**VIT_06s0004g02380 (NAD-dependent epimerase/dehydratase domain-containing protein), Vitis vinifera**

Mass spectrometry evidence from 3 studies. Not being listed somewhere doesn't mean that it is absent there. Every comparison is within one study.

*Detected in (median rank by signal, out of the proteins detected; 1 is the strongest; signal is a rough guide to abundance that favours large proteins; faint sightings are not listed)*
- leaf petiole (Vitis vinifera with Grapevine red blotch virus)	no. 430 of 4000 (1 study)
- leaf petiole	no. 510 of 3900 (1 study)
- berry skin (Vitis vinifera with Vitis berlandieri with Vitis riparia)	no. 320 of 1000 (1 study)
- berry skin	no. 380 of 1000 (1 study)
- berry skin (Vitis vinifera with Vitis labrusca)	no. 350 of 820 (1 study)
- young leaf (Vitis vinifera with Grapevine red blotch virus)	no. 650 of 2400 (1 study)
- berry mesocarp	no. 540 of 1400 (1 study)
- young leaf	no. 740 of 2400 (1 study)
- leaf (Vitis vinifera with Grapevine red blotch virus)	no. 1200 of 3000 (1 study)
- leaf	no. 1200 of 2900 (1 study)

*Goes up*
- berry mesocarp of Niagara Rosada grapevine; post-veraison vs pre-veraison: 1.6× (n=3)